## Mus musculus SH3 domain-containing protein 19 (Sh3d19)

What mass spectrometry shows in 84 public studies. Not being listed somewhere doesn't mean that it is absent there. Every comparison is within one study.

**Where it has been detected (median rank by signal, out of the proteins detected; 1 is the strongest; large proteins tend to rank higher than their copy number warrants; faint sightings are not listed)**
hepatoma cells | rank 1100 of 8600 (1 study)
pericytes | rank 1300 of 5000 (1 study)
glomeruli | rank 2400 of 9700 (1 study)
MH22a cells | rank 2100 of 6300 (1 study)
renal proximal tubule cells | rank 1200 of 2000 (1 study)
NIH-3T3 cells | rank 2000 of 5700 (3 studies, 1800 to 2400)
skin fibroblasts | rank 2200 of 5400 (1 study)
intestinal crypts | rank 2000 of 4100 (1 study)
iKras PDAC cells | rank 2300 of 5100 (1 study)
skeletal muscle | rank 2000 of 3700 (1 study)
colon epithelial cells | rank 3200 of 6800 (3 studies, 2700 to 4300)
small cell lung cancer cells | rank 3000 of 5700 (1 study)
fibroblasts | rank 3600 of 7900 (1 study)
kidney | rank 4200 of 11000 (1 study)
lung fibroblasts | rank 3400 of 7100 (1 study)
pancreatic cancer cells | rank 3500 of 7100 (1 study)
heart | rank 3100 of 5400 (2 studies, 2800 to 3300)
ML-1 cells | rank 3600 of 7100 (1 study)
embryonic fibroblasts | rank 3600 of 7300 (4 studies, 2400 to 5700)
aorta | rank 3000 of 4800 (1 study)
podocytes | rank 3800 of 7400 (1 study)
Hepa 1-6 cells | rank 3500 of 6100 (2 studies, 2900 to 4000)
pancreas | rank 4000 of 7900 (1 study)
thoracic aorta | rank 4000 of 7900 (1 study)
hepatocytes | rank 3900 of 7100 (2 studies, 3300 to 4400)
glomerulus | rank 3900 of 7400 (2 studies, 3400 to 4500)
visceral adipose tissue | rank 4300 of 8700 (1 study)
liver | rank 4000 of 7200 (10 studies, middle half 2900 to 4100)
lung | rank 3800 of 6300 (7 studies, 2000 to 5600)
embryonic stem cells | rank 4100 of 7200 (5 studies, 4000 to 5100)
subcutaneous adipose tissue | rank 4700 of 8700 (1 study)
tenocytes | rank 4000 of 6200 (1 study)
sciatic nerve | rank 4300 of 7000 (3 studies, 3000 to 4300)
round spermatids | rank 4300 of 7000 (1 study)
liver sinusoidal endothelial cells | rank 4300 of 6500 (1 study)
brain | rank 5500 of 11000 (1 study)
E0771 cells | rank 4100 of 6000 (1 study)
cortical neurons | rank 5100 of 8600 (1 study)
spermatogonia | rank 4700 of 7300 (1 study)
thalamus | rank 5200 of 8800 (1 study)
colon | rank 5500 of 9400 (2 studies, 4800 to 6300)
brain endothelial cells | rank 4900 of 7200 (1 study)
large intestine | rank 5000 of 7300 (1 study)
brown adipose tissue | rank 5400 of 7900 (1 study)
striatum | rank 5800 of 8800 (1 study)
anterior presomitic mesoderm | rank 5400 of 7800 (1 study)
kidney glomerulus | rank 6000 of 8800 (1 study)

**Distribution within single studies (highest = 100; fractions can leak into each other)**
sciatic nerve 100, dorsal root ganglion 46, paw skin 43

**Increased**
mouse E14 embryonic stem cells | mTOR inhibitor (48 h) vs untreated | 3x (n=3)
mouse CCE embryonic stem cells | Lsd1 knockout vs wild type | 1.3x (n=4)
kidney of C57BL/6J mice | 4 weeks vs 1 week of age | 1.7x (n=10)
mouse embryonic fibroblast (MEF) cells | osmotic stress (sucrose 450 mosm/L, 24 h) vs control medium, both Bpgm knockdown | 2x (n=5)
oocytes isolated from mouse ovaries | postnatal day 5 vs day 2 | 3.2x (n=6)
sorted male germ cells from mouse testis | early diplotene vs late pachytene spermatocytes | 3.9x (n=3)

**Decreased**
brain of C57BL/6J mice | 4 weeks vs 1 week of age | 1.6x (n=9)
mouse embryonic fibroblasts and early iPSC colonies during reprogramming with Yamanaka factors | CYLD-deficient vs wild-type, day 4 of reprogramming | 1.5x (n=3)
mouse embryonic stem cells (E14TG2a) differentiated towards epiblast-like cells | 48 h of epiblast-like cell induction vs untreated | 1.9x (n=4)
mouse CCE embryonic stem cells | wild-type LSD1 rescue vs Lsd1 knockout | 1.3x (n=4)
cultured mouse keratinocytes co-cultured with dermal fibroblasts | Foxn1 overexpression vs GFP control, both in hypoxia | 2x
primary hepatocytes isolated from liver of adult male C57BL/6NTac mice and 2D-cultured vs liver of adult male C57BL/6NTac mice | 24 h 2D culture of primary hepatocytes vs whole liver | 1.6x (n=8)

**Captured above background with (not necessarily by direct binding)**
streptavidin pull-downs of biotinylated proteins from mouse cortical neurons | PSD95 turboID vs cytosolic turboID | 2x (n=2)
streptavidin pull-downs of TurboID-biotinylated proteins from hippocampus-cortex of adult C57BL/6J mice expressing TurboID in neurons after 5 days of biotin in drinking water | BIN1 isoform 1-TurboID vs cytosolic TurboID proximity labeling | 2.6x (n=9)

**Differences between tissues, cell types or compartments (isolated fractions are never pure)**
Mus musculus | kidney vs brain | 1.7x higher (n=2)
Mus musculus | liver vs brain | 1.7x higher (n=2)
Mus musculus nuclear extract | lung vs liver, ZT10 | 1.8x higher (n=3)
Mus musculus | podocytes vs endothelial cells | 5.5x higher (n=5)

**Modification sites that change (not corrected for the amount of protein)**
S120 phosphorylation (Q91X43): mouse 3T3-L1 adipocytes differentiated in culture | dexamethasone vs untreated, both insulin-stimulated | 3.5x lower (n=4)
S120 phosphorylation (Q91X43): mouse 3T3-L1 adipocytes differentiated in culture | dexamethasone vs untreated, both unstimulated | 6.3x lower (n=4)
S128 phosphorylation (Q91X43): liver of mice | long-acting glucagon analogue vs vehicle, chow diet | 2.5x lower (n=4)
S128 phosphorylation (Q91X43): mouse NMuMG mammary epithelial cells stably expressing the indicated construct | Fgfr2 lacking exon 18 overexpression vs GFP | 1.5x higher (n=4)
S207 phosphorylation (Q91X43): mouse NMuMG mammary epithelial cells stably expressing the indicated construct | Fgfr2 lacking exon 18 vs full-length Fgfr2 | quantified only in Fgfr2-dE18 (n=4)
S207 phosphorylation (Q91X43): mouse NMuMG mammary epithelial cells stably expressing the indicated construct | Fgfr2 lacking exon 18 fused to Bicc1 vs full-length Fgfr2 fused to Bicc1 | 2.2x higher (n=3)
S274 phosphorylation (Q91X43): mouse 3T3-L1 adipocytes differentiated in culture | insulin (100 nM, 10 min) vs no insulin, in control cells | 6.1x higher (n=6)
S274 phosphorylation (Q91X43): mouse 3T3-L1 adipocytes differentiated in culture | insulin (100 nM, 10 min) vs no insulin, in dexamethasone-treated cells | 7.1x higher (n=4)
S274 phosphorylation (Q91X43): mouse 3T3-L1 adipocytes differentiated in culture | insulin (100 nM, 10 min) vs no insulin, in TNF-treated cells | 3.6x higher (n=4)
S274 phosphorylation (Q91X43): mouse 3T3-L1 adipocytes differentiated in culture | insulin (100 nM, 10 min) vs no insulin, in MPQ-treated cells | 7.4x higher (n=4); this study has 5 more such comparisons
S274 phosphorylation (Q91X43): ULK1/ULK2 double knockout mouse embryonic fibroblasts | HBSS starvation (1 h) vs fed DMEM, in ULK1-re-expressing cells | 1.9x lower (n=5)
S274 phosphorylation (Q91X43): mouse NMuMG mammary epithelial cells stably expressing the indicated construct | Fgfr2 lacking exon 18 overexpression vs GFP | quantified only in Fgfr2-dE18 (n=4)
S368 phosphorylation (Q91X43): mouse NIH3T3 cell clones stably expressing human Erk1 | day 3 vs day 1 after plating, Erk1 R84H | 5.9x lower (n=3)
S368 phosphorylation (Q91X43): mouse NIH3T3 cell clones stably expressing human Erk1 | BVD-523 vs no inhibitor, Erk1 R84S, day 3 | 6x lower (n=3)
S388 phosphorylation (Q91X43): mouse NMuMG mammary epithelial cells stably expressing the indicated construct | Fgfr2 lacking exon 18 vs full-length Fgfr2 | 1.7x higher (n=4)
S388 phosphorylation (Q91X43): mouse NMuMG mammary epithelial cells stably expressing the indicated construct | Fgfr2 lacking exon 18 fused to Bicc1 vs full-length Fgfr2 fused to Bicc1 | 1.8x higher (n=3)
S564 phosphorylation (Q91X43): mouse NMuMG mammary epithelial cells stably expressing the indicated construct | Fgfr2 lacking exon 18 fused to Bicc1 vs full-length Fgfr2 fused to Bicc1 | 1.6x lower (n=3)
S65 phosphorylation (Q91X43): mouse NIH3T3 cell clones stably expressing human Erk1 | day 3 vs day 1 after plating, Erk1 R84H | 3.3x lower (n=3)
Y87 phosphotyrosine (Q91X43): mouse NMuMG mammary epithelial cells stably expressing the indicated construct | Fgfr2 lacking exon 18 vs full-length Fgfr2 | 1.8x lower (n=3)